# X-linked interleukin-1 receptor accessory protein-like 2 (Il1rapl2) in Mus musculus

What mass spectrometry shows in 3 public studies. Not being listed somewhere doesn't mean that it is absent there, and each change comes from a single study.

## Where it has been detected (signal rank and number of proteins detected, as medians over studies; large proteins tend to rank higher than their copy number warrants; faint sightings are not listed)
• cerebral cortex — no. 5600 of 8600 (1 study)

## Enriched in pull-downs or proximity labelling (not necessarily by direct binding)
• PSD95 turboID vs cytosolic turboID — streptavidin pull-downs of biotinylated proteins from mouse cortical neurons — 6.6x (n=2)
• PSD95 turboID vs no turboID — streptavidin pull-downs of biotinylated proteins from mouse cortical neurons — quantified only in PSD95 turboID (n=2)
• PSD95 intrabody-TurboID vs control TurboID, AppNL-G-F mice, 1 month — biotinylated proteins captured from hippocampal CA1 pyramidal neurons of mice — quantified only in APP 1m PSD95 (n=4)
• PSD95 intrabody-TurboID vs control TurboID, wild-type mice, 6 months — biotinylated proteins captured from hippocampal CA1 pyramidal neurons of mice — quantified only in WT 6m PSD95 (n=4)
• PSD95-TurboID in stratum oriens vs control TurboID — biotinylated proteins captured from hippocampal CA1 of mice — quantified only in Stratum oriens (n=4)
• PSD95-TurboID in stratum radiatum vs control TurboID — biotinylated proteins captured from hippocampal CA1 of mice — quantified only in Stratum radiatum (n=4)
• PSD95 intrabody-TurboID vs control TurboID — biotinylated proteins captured from hippocampal CA1 pyramidal neurons of mice — quantified only in PSD95-TurboID (n=4)
• PSD-targeted TurboID vs no TurboID — streptavidin pull-downs from somatosensory cortex of Tlx3-Cre mice (layer 5 IT neurons) — quantified only in Tlx3 PSD (n=2)